Title: Homo sapiens Ribonuclease P protein subunit p29 (POP4) [O95707]

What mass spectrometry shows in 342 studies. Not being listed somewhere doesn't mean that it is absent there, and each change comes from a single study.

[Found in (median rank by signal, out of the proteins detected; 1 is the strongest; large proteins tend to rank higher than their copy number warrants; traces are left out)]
* iPSC-derived midbrain progenitor cells | #1200 of 6700 (1 study)
* OCI-AML3 cells | #1300 of 4300 (1 study)
* Flp-In T-REx 293 cells | #2000 of 8300 (1 study)
* hESC-derived organoids | #2000 of 7200 (1 study)
* GP2d cells | #1900 of 6700 (1 study)
* MV4-11 cells | #2200 of 7000 (4 studies, 1500 to 3200)
* VL-17A cells | #2100 of 6100 (1 study)
* PSN1 cells | #2600 of 8900 (1 study)
* prostate tumor orthograft (Homo sapiens with Mus musculus) | #1500 of 2700 (1 study)
* OVCAR-3 cells | #2700 of 8700 (2 studies, 2500 to 2900)
* telencephalic organoids | #2300 of 5900 (1 study)
* BLM cells | #2700 of 7700 (1 study)
* UM-UC-3 cells | #2200 of 5200 (1 study)
* MOLM-13 cells | #2600 of 6600 (2 studies, 1300 to 4000)
* OV81.2 cells | #2900 of 7200 (1 study)
* SW480 cells | #3000 of 7400 (6 studies, 2700 to 4500)
* KM12C cells | #2900 of 6800 (1 study)
* HMy2.C1R cells | #3100 of 7700 (1 study)
* Kasumi-1 cells | #2400 of 4500 (1 study)
* U2OS cells | #3100 of 7800 (6 studies, 2300 to 4500)
* KM12SM cells | #2900 of 6700 (1 study)
* NIH:OVCAR-3 cells | #2500 of 4900 (1 study)
* IMR-90 cells | #3100 of 7500 (1 study)
* NCI-H1975 cells | #3200 of 7900 (1 study)
* A431 cells | #3300 of 8000 (2 studies, 2900 to 3700)
* H1299 cells | #3200 of 7500 (2 studies, 3000 to 3400)
* H460 cells | #3000 of 6500 (1 study)
* MD55A3 cells | #3300 of 7700 (1 study)
* BJ-5ta cells | #3000 of 6400 (1 study)
* pancreatic cancer cells | #3200 of 7000 (2 studies, 2800 to 3500)
* iPSC-derived macrophages | #3600 of 9100 (1 study)
* ES-2 cells | #2600 of 4800 (1 study)
* cultured breast cell line | #3200 of 6900 (1 study)
* lymphoma cell lines | #3600 of 9100 (1 study)
* prostate cancer cells | #3700 of 9600 (1 study)
* MEG-01 cells | #3300 of 7300 (2 studies, 3000 to 3500)
* OV231 cells | #3300 of 7200 (1 study)
* Jurkat cells | #3300 of 7500 (7 studies, 2200 to 4100)
* A549 cells | #3400 of 7500 (13 studies, middle half 2700 to 5000)
* induced pluripotent stem cells | #3500 of 7900 (10 studies, middle half 2800 to 3900)
* fibroblasts (Homo sapiens with Human betaherpesvirus 5) | #3200 of 6900 (1 study)
* NBL-S cells | #2400 of 3900 (1 study)
* QBI-293 cells | #3300 of 7000 (1 study)
* HEK293T cells | #3300 of 7100 (21 studies, middle half 2700 to 3700)
* double-positive cells | #3000 of 5800 (1 study)
* dermal fibroblasts | #3400 of 7200 (2 studies, 2600 to 4200)
* neurons | #3000 of 5800 (1 study)
* D283 Med cells | #3900 of 9600 (1 study)
* Flp-In 293 cells | #3500 of 7700 (1 study)
* iPSC-derived midbrain dopaminergic neurons | #3300 of 6800 (2 studies, 2500 to 4100)
* A549 cells (Homo sapiens with Influenza B virus) | #3000 of 5300 (1 study)
* iPSC-derived cardiomyocytes | #3800 of 8600 (2 studies, 3200 to 4500)
* HepG2 cells | #3600 of 7800 (9 studies, middle half 2900 to 4300)
* LS180 cells | #4300 of 11000 (1 study)
* HLE-B3 cells | #2800 of 4600 (1 study)
* skin tumor | #3300 of 6500 (1 study)
* SK-N-BE(2) cells | #3400 of 6800 (2 studies, 3100 to 3700)
* bladder cancer cell lines | #2900 of 4900 (1 study)
* K562 cells | #3500 of 7200 (12 studies, middle half 3100 to 4200)
* EBC-1 cells | #3500 of 7100 (1 study)
* fibroblasts | #3500 of 7200 (2 studies, 3000 to 4100)
* limbal epithelial stem cells | #2700 of 4100 (1 study)
* DLD-1 cells | #4000 of 8900 (3 studies, 3700 to 4300)
* T-REx-293 cells | #3500 of 7100 (2 studies, 3300 to 3800)
* induced hepatocytes | #3200 of 5900 (1 study)
* glioma stem cells | #3900 of 8500 (2 studies, 2300 to 5600)
* CD4+ T cells | #3700 of 7700 (1 study)
* LP-1 cells | #3900 of 8100 (1 study)
* 293T cells (Homo sapiens with Severe acute respiratory syndrome coronavirus 2) | #3700 of 7600 (1 study)
* TIG-3 cells | #3500 of 6700 (1 study)
* SW620 cells | #3500 of 6800 (3 studies, 2400 to 4300)
* 293T cells | #3800 of 7600 (1 study)
* BE(2)-C cells | #3700 of 7400 (1 study)
* LNCaP cells | #3500 of 6600 (3 studies, 2800 to 4500)
* HT-29 cells | #4100 of 9100 (3 studies, 2200 to 4500)
* OPM-2 cells | #3900 of 8100 (1 study)
* SUM159PT cells | #3400 of 6000 (4 studies, 2900 to 4000)
* SK-MEL-147 cells | #3900 of 8000 (1 study)
* HCT-15 cells | #3200 of 5400 (1 study)
* MFM223 and MDA-MB-231 cells | #3700 of 6900 (1 study)
* embryonic stem cells | #3900 of 8000 (4 studies, 3200 to 5100)
* iPSC-derived dopaminergic neurons | #4100 of 8800 (1 study)
* IGROV1 cells | #3200 of 5200 (1 study)
* MCF10A cells | #3600 of 6800 (4 studies, 1900 to 5100)
* HFFF2 cells (Homo sapiens with Human betaherpesvirus 5) | #3600 of 6800 (1 study)
* skin organoid epidermis | #3700 of 7100 (1 study)
* A673 cells | #3500 of 6300 (1 study)
* LS174T cells | #3400 of 6000 (1 study)
* HT-1080 cells | #3700 of 6900 (2 studies, 3000 to 4400)
* MIA PaCa-2 cells | #3700 of 6900 (4 studies, 2500 to 4500)
* trophectoderm-like cells | #4100 of 8600 (1 study)
* CaOV3 cells | #3200 of 5000 (1 study)
* MCF7 and T47D cells | #3900 of 7400 (1 study)
* HaCaT cells | #4200 of 9000 (2 studies, 3400 to 5100)
* KURAMOCHI cells | #3200 of 5100 (1 study)
* SH-SY5Y cells | #4000 of 8000 (8 studies, middle half 3400 to 4400)
* Hs 578T cells | #3400 of 5600 (2 studies, 2700 to 4000)
* A549 cells (Homo sapiens with Influenza A virus) | #3800 of 7100 (4 studies, 3100 to 4700)
* MCF-7 cells | #3800 of 7200 (13 studies, middle half 2900 to 4500)
* neural progenitor cells | #3900 of 7300 (3 studies, 3100 to 4700)
* A549-ACE2 cells | #3600 of 6300 (1 study)
* HUVEC | #4200 of 8500 (3 studies, 3600 to 4300)
* choroid plexus organoids | #3600 of 6300 (1 study)
* A2780 cells | #3900 of 7300 (3 studies, 2900 to 4600)
* A549-ACE2 cells (Homo sapiens with Severe acute respiratory syndrome coronavirus 2) | #3600 of 6300 (1 study)
* low-grade serous ovarian carcinoma cell lines | #3400 of 5500 (1 study)
* NALM-6 cells | #4100 of 8100 (1 study)
* mobilized peripheral blood CD34+ cells | #4200 of 8300 (1 study)
* Ramos cells | #3800 of 6700 (2 studies, 3300 to 4200)
* U-87 MG cells | #4100 of 7900 (2 studies, 3100 to 5100)
* iPSC-derived astrocytes (Homo sapiens with JC polyomavirus) | #4000 of 7600 (1 study)
* 22Rv1 cells | #3700 of 6300 (2 studies, 3500 to 3900)
* brain endothelial cells | #4300 of 8500 (1 study)
* MDA-MB-468 cells | #3800 of 6700 (3 studies, 3100 to 4500)
* Huh7 cells (Homo sapiens with Severe acute respiratory syndrome coronavirus 2) | #4000 of 7600 (1 study)
* PANC-1 cells | #4100 of 7800 (3 studies, 3200 to 4300)
* HCT116 cells | #3700 of 6400 (14 studies, middle half 3200 to 3900)
* LNCaP AI cells | #3800 of 6700 (1 study)
* HEK293 cells | #3900 of 7100 (24 studies, middle half 2900 to 4200)
* LPS141 cells | #4200 of 8200 (1 study)
* AGS cells | #3400 of 5300 (3 studies, 3200 to 3900)
* SK-OV-3 cells | #3300 of 4900 (1 study)
* AsPC-1 cells | #3800 of 6700 (1 study)
* melanoma cells | #4000 of 7400 (1 study)
* fibroblasts (Homo sapiens with human cytomegalovirus) | #3800 of 6600 (1 study)
* HEK293T cells (Homo sapiens with Severe acute respiratory syndrome coronavirus 2) | #3400 of 5200 (1 study)
* SK-MEL-2 cells | #3800 of 6600 (1 study)
* medulloblastoma | #4300 of 8200 (1 study)
* aortic endothelial cells | #4400 of 8600 (1 study)
* H441 cells | #4200 of 7700 (2 studies, 3500 to 4800)
* heart left ventricle | #3500 of 5500 (1 study)
* MDA-MB-231-LM2 cells | #3500 of 5600 (1 study)
* KM12 cells | #3900 of 6700 (1 study)
* medulloblastoma tumor | #4300 of 8300 (1 study)
* differentiated neural progenitor cells | #3700 of 5900 (1 study)
* SW1990 cells | #4000 of 7000 (1 study)
* Huh7 cells | #4100 of 7500 (6 studies, 3600 to 6200)
* kidney endothelial cells | #4400 of 8500 (1 study)
* OECM-1 cells | #3900 of 6700 (1 study)
* leukemic stem/progenitor cells | #4200 of 7800 (1 study)
* OVCAR-8 cells | #3800 of 6300 (2 studies, 3700 to 3900)
* cultured adipocytes | #3700 of 6000 (1 study)
* ARPE-19 cells | #4400 of 8300 (1 study)
* cancer cell lines | #4100 of 7300 (1 study)
* A375 cells | #4200 of 7400 (6 studies, 4000 to 4900)
* Ishikawa cells | #4000 of 6800 (1 study)
* BT-549 cells | #3800 of 5900 (2 studies, 3200 to 4300)
* T-ALL cells | #4200 of 7500 (1 study)
* OVSAHO cells | #3500 of 5000 (1 study)
* TEX cells | #4000 of 6800 (1 study)
* Calu-3 cells | #4200 of 7400 (2 studies, 4000 to 4500)
* SK-MEL-28 cells | #5100 of 11000 (1 study)
* cardiac endothelial cells | #4500 of 8400 (1 study)
* SW1463 cells | #4600 of 8600 (1 study)
* SNU-C5 cells (Homo sapiens with Escherichia coli) | #4800 of 9100 (1 study)
* endothelial colony forming cells | #4600 of 8300 (1 study)
* lung endothelial cells | #4600 of 8500 (1 study)
* Caco-2 cells (Homo sapiens with Severe acute respiratory syndrome coronavirus 2) | #4300 of 7400 (1 study)
* NCI-H2030 cells | #4000 of 6200 (1 study)
* HFFF2 cells | #4100 of 6700 (1 study)
* cardiac organoids | #4100 of 6600 (1 study)
* PC-3 cells | #4300 of 7200 (4 studies, 2500 to 5900)
* SK-BR-3 cells | #3800 of 5600 (1 study)
* MDA-MB-231 cells | #4100 of 6700 (10 studies, middle half 3700 to 4400)
* SNU-C5 cells | #4500 of 8000 (1 study)
* Caco-2 cells | #4300 of 7400 (1 study)
* DAOY cells | #4200 of 7000 (1 study)
* A549 cells (Homo sapiens with Human adenovirus C serotype 5) | #3800 of 5600 (1 study)
* cultured cancer cells | #4600 of 8300 (1 study)
* colorectal cancer organoids | #4100 of 6400 (1 study)
* VCaP cells | #4100 of 6300 (2 studies, 3800 to 4400)
* stem cell-derived cerebral organoids | #3800 of 5600 (1 study)
* EGI-1 cells | #3900 of 5800 (1 study)
* liver endothelial cells | #4700 of 8400 (1 study)
* MEL202 R625G-DEG cells | #4600 of 7900 (1 study)
* Calu-3 cells (Homo sapiens with Severe acute respiratory syndrome coronavirus 2) | #4400 of 7400 (3 studies, 4200 to 5200)
* blood outgrowth endothelial cells | #4700 of 8300 (1 study)
* embryoid bodies | #5000 of 9500 (1 study)
* colon organoids | #4500 of 7500 (1 study)
* HMC3 cells | #4700 of 8100 (2 studies, 4500 to 4800)
* THP-1 macrophages | #3900 of 5500 (3 studies, 3800 to 4700)
* microglia | #4400 of 7200 (1 study)
* LM2 cells | #4500 of 7400 (1 study)
* DU145 cells | #4000 of 6000 (1 study)
* Hep3B2.1-7 cells | #4200 of 6600 (1 study)
* umbilical vein endothelial cells | #4200 of 6500 (1 study)
* Merkel cell carcinoma xenograft tumor (Homo sapiens with Mus musculus) | #5400 of 11000 (1 study)
* SNU-423 cells | #4300 of 6600 (1 study)
* MM.1S cells | #4600 of 7600 (2 studies, 3900 to 5300)
* T47D cells | #4000 of 5900 (3 studies, 3900 to 4400)
* NCI-H660 cells | #5200 of 9500 (1 study)
* liver | #4200 of 6300 (2 studies, 3300 to 5200)
* HAP1 cells | #4600 of 7400 (6 studies, 3100 to 5700)
* induced neurons | #5000 of 8700 (2 studies, 3900 to 6000)
* BT-474 cells | #4200 of 6100 (3 studies, 3700 to 4900)
* lung adenocarcinoma cells | #4500 of 7100 (2 studies, 3700 to 5300)
* colon cancer cells | #4200 of 6100 (1 study)
* pancreas | #4300 of 6300 (2 studies, 4200 to 4400)
* N/TERT-1 keratinocytes | #4500 of 6900 (1 study)
* adrenal gland | #4300 of 6300 (1 study)
* KYSE-270 cells | #5000 of 8300 (1 study)
* NCI-H1568 cells | #4600 of 7200 (1 study)
* bone marrow mesenchymal stem cells | #4600 of 7100 (1 study)
* iPSC-derived neurons | #4900 of 8100 (3 studies, 4600 to 5100)
* enteroids | #4400 of 6300 (1 study)
* iPSC-derived cardiac cells | #4600 of 6800 (1 study)
* osteosarcoma cells | #4600 of 7100 (1 study)
* RKO cells | #4800 of 7300 (2 studies, 4500 to 5000)
* mesenchymal stem cells | #4900 of 7500 (1 study)
* 1321N1 cells | #5800 of 11000 (1 study)
* HFFF-TERT fibroblasts (Homo sapiens with Human betaherpesvirus 5) | #5000 of 7800 (1 study)
* patient-derived tumoroids | #4600 of 6600 (1 study)
* HFFF-TERT fibroblasts (Homo sapiens with Vaccinia virus) | #4800 of 7200 (1 study)
* HEK293 Flp-In cells | #5200 of 8400 (1 study)
* THP-1 macrophages (Homo sapiens with Vaccinia virus) | #4800 of 7200 (1 study)
* iPSC-derived endothelial cells | #4700 of 6700 (1 study)
* ovarian tumor | #5600 of 8900 (1 study)
* foreskin fibroblasts | #5600 of 9000 (1 study)
* A-498 cells | #5100 of 7400 (1 study)
* RC-K8 cells | #5300 of 7800 (1 study)
* LS1034 cells | #5500 of 7900 (1 study)
* mammary xenograft tumor (Homo sapiens with Mus musculus) | #5600 of 8100 (1 study)
* colorectal tumor | #6400 of 10000 (1 study)
* kidney tubular epithelial cells | #6200 of 9200 (1 study)

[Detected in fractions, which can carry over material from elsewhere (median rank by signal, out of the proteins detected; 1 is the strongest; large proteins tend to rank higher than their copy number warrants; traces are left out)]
* H1299 cells, nuclear inclusions | #940 of 3300 (1 study)

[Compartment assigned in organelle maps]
* nucleus | U2OS cells, NCI-H1568 cells, NCI-H1975 cells, NCI-H2009 cells, NCI-H727 cells, liver, SGBS adipocytes, SGBS preadipocytes
* high-density nucleosol, including ribosome | HCC827 cells, MCF7 cells, NCI-H322 cells, U251 cells

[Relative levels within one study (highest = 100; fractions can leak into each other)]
* HEK293T cells 100, HCT116 cells 94, U2OS cells 73, RPE1 cells 55
* HuH-1 cells 100, SNU-182 cells 67, HepG2 cells 66, HuH-6 cells 62, down to SNU-387 cells 35
* BLM cells 100, MCF7 cells 90, NCI-H1975 cells 79, SK-MEL-2 cells 79, down to LPS141 cells 45
* HuH-1 cells 100, SNU-182 cells 66, HepG2 cells 66, Huh-6 cells 62, down to PH5CM-LTb1 cells 33

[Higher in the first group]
* invasive carcinoma vs FOXJ1-negative epithelium, in laser-microdissected epithelial cells from human fallopian tube lesions and high-grade serous carcinoma: 1.9x (n=6)
* heat shock vs control, in crude chromatin fraction of human HEK293 cells: 3.3x (n=3)
* heat shock followed by recovery vs control, in crude chromatin fraction of human HEK293 cells: 4.4x (n=3)
* MG132 vs DMSO in cysteine-free medium, in human HEK293T cells: 1.6x (n=4)
* MLN4924 vs DMSO in cysteine-free medium, in human HEK293T cells: 1.7x (n=4)
* 50 µM mitragynine (24 h) vs DMSO vehicle, in human HT-29 colorectal adenocarcinoma cells: 1.9x (n=5)
* iPSC 201B7 vs parental dermal fibroblasts, in human induced pluripotent stem cells 201B7 vs human dermal fibroblasts HDF1388 in culture: 1.6x (n=3)
* enlarged cells vs contact-inhibited cells, both in palbociclib for 6 days, in human RPE1 cells arrested in G1 with palbociclib: 1.9x (n=3)
* 500 nM decitabine vs untreated, in human SKOV3-IP1 ovarian cancer cells: 2.9x (n=3)
* TA shRNA knockdown vs wild type (10 days), in human WaGa Merkel cell carcinoma cells: 2.4x (n=3)

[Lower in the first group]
* HSV-1 infection 36 h vs 0 h, in human gingival fibroblasts cultured in vitro: 2x (n=3)
* HSV-1 infection 48 h vs 0 h, in human gingival fibroblasts cultured in vitro: 1.7x (n=3)
* HSV-1 infection 72 h vs 0 h, in human gingival fibroblasts cultured in vitro: 1.7x (n=3)
* 5 µM FRB44 vs untreated, in patient-derived GNS166 glioma stem cells cultured as adherent neural stem cell cultures: 1.6x (n=4)
* 5 µM FRB56 vs untreated, in patient-derived GNS166 glioma stem cells cultured as adherent neural stem cell cultures: 1.6x (n=4)
* indisulam (24 h) vs DMSO, in human HCT116 cells: 1.6x (n=6)
* chronic heat stress 39 °C for 4 days vs 37 °C, Hsp90β knockout, in human HEK293T cells: 1.6x (n=3)
* Torin2 (24 h) vs DMSO, in human HMC3 microglial cells: 1.6x (n=3)
* induced hepatocytes vs iPSCs, both control, in induced hepatocytes differentiated from human iPSCs in culture vs human induced pluripotent stem cells: 2x (n=5)
* Ngn2-induced neurons (18 days) vs hiPSCs, in human hiPSC-derived Ngn2-induced neurons vs human hiPSCs: 2.9x (n=2)
* day 17 of differentiation vs day 0, in human induced pluripotent stem cells differentiated into keratinocytes in culture: 1.9x (n=5)
* day 14 of neuronal differentiation vs undifferentiated iPSCs, in human KOLF2.1J iPSCs differentiated into neurons in culture: 1.6x (n=5)
* day 21 of neuronal differentiation vs undifferentiated iPSCs, in human KOLF2.1J iPSCs differentiated into neurons in culture: 1.5x (n=5)
* day 28 of neuronal differentiation vs undifferentiated iPSCs, in human KOLF2.1J iPSCs differentiated into neurons in culture: 1.6x (n=5)
* day 21 of differentiation vs day 0 iPSCs, in human Ff-I01 iPSCs differentiated into hepatocyte-like cells in 2D culture: 1.6x (n=3)
* TGF-β1 (10 days) vs untreated, in human MCF10A cells: 1.3x (n=2)
* co-culture with neural progenitor cells vs spheroids alone, in human MCF-7 breast cancer cells FACS-sorted from 3D spheroids: 1.7x (n=4)
* palbociclib (7 days) vs DMSO, in serum-containing medium, in human MDA-MB-231 breast cancer cells: 1.3x (n=2)
* day 10 vs day 1 of differentiation, without IGF1, in primary human myotubes differentiated in culture from skeletal muscle myoblasts in serum-free medium: 2.4x (n=4)
* 5 uM brequinar (24 h) vs DMSO, in human PaTu-8988T pancreatic cancer cells: 1.4x (n=3)
* PC3 prostate cancer cells vs benign RWPE-1 cells, both in MEM, in human PC3 prostate cancer cells vs human RWPE-1 benign prostate epithelial cells: 1.6x (n=3)
* day 8 vs day 0 of neuronal induction, 2D culture, in human ReNcell neural stem cells differentiated into neurons: 1.6x (n=2)
* day 18 vs day 0 of neuronal induction, 2D culture, in human ReNcell neural stem cells differentiated into neurons: 1.7x (n=2)
* day 18 vs day 0 of neuronal induction, 3D culture, in human ReNcell neural stem cells differentiated into neurons: 1.6x (n=2)

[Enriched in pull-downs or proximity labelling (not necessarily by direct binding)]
* p62 pull-down vs IgG control, untreated cells, in anti-p62 immunoprecipitates from human A549 cells vs IgG control immunoprecipitates from human A549 cells: 7.9x (n=4)
* EHMT2-BirA*Flag pull-down vs BirA*Flag alone, in streptavidin pull-downs from human HEK293 cells: 6.8x (n=3)
* GFP-TRIB3 C-terminal deletion pull-down vs GFP alone, in anti-GFP pull-downs from human HEK293T cells transiently expressing GFP-fusion proteins: quantified only in TRIB3 dC (n=3)
* IRF9-TurboID vs TurboID-GFP, both with IFN-α2 for 120 min, in streptavidin pull-downs of biotinylated proteins from human MRC-5/hTERT lung fibroblasts expressing TurboID fusions: 6.3x (n=3)
* TurboID-TRIM52 pull-down vs TurboID-EGFP pull-down, both untreated, in streptavidin pull-downs of biotinylated proteins from human RKO cells expressing TurboID-TRIM52 vs streptavidin pull-downs of biotinylated proteins from human RKO cells expressing TurboID-EGFP: 2.1x (n=3)

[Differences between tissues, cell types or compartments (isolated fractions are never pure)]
* nucleus vs cytosol, resting cells, in Homo sapiens CD4+ T cells: 3.3x higher (n=3)
* nuclear vs cytoplasmic fraction, mock-infected, in Homo sapiens foreskin fibroblasts: 7.8x higher (n=3)
* nuclear fraction vs cytoplasmic fraction, in Homo sapiens HEK293F cells: 3.6x higher (n=4)
* HUVECs vs iPSCs, in Homo sapiens: 3.1x lower (n=3)
* KURAMOCHI vs NIHOVCAR3 cells, in Homo sapiens: 1.6x lower (n=6)

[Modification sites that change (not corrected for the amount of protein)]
* S10 phosphorylation (O95707): Salmonella infection for 2 h vs 30 min, in human HCT116 cells: 1.7x higher (n=3)